Title: rpsK, Small ribosomal subunit protein uS11, Francisella tularensis [A0Q4K6]

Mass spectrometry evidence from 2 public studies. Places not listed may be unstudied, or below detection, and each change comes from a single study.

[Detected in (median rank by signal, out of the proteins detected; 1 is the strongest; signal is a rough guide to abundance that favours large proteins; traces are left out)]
cultured cells; no. 75 of 1300 (1 study)

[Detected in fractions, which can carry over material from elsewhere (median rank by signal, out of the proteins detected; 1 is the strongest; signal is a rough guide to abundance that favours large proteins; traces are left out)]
cultured cells, membranes; no. 59 of 1100 (1 study)

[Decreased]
membrane-enriched fraction of Francisella tularensis subsp. novicida U112 cultures | lpxD1 null mutant vs wild type, both at 21 °C | 2.3-fold (n=3)
membrane-enriched fraction of Francisella tularensis subsp. novicida U112 cultures | lpxD1 null mutant vs wild type, both at 25 °C | 2.3-fold (n=3)